Cricetulus griseus I79_017600 (U4/U6.U5 tri-snRNP-associated protein 1)

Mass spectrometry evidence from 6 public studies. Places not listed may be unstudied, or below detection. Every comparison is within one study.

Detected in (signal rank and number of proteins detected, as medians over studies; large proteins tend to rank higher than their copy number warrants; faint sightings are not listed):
CHO-K1GS cells: rank 280 of 4700 (1 study)
CHO-K1 cells: rank 620 of 3700 (4 studies, 470 to 750)
CHO cells: rank 420 of 1100 (1 study)

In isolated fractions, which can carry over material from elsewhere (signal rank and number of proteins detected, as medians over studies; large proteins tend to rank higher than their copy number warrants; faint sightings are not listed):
CHO cells, subcellular fractions pooled: rank 970 of 4600 (1 study)

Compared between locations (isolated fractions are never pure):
Cricetulus griseus CHO-K1 cells; small extracellular vesicles vs soluble host cell protein, late death phase: quantified only in HCP late death (n=2)